## Sorghum bicolor Cell wall hydroxyproline-rich glycoprotein (SORBI_3002G050900) [A0A1W0W2E3]

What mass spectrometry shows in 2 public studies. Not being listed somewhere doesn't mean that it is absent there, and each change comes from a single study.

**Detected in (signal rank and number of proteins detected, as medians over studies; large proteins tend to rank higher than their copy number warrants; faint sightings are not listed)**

* seed; #1000 of 7800 (1 study)

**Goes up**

* proteins secreted into the medium of ICSB338 sorghum cell suspension cultures; heat stress (40 C, 72 h) vs control (27 C): 2× (n=3)

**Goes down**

* developing seeds of Sorghum bicolor; GJH1 vs BTx623, both at 12 days post anthesis: 1.6× (n=3)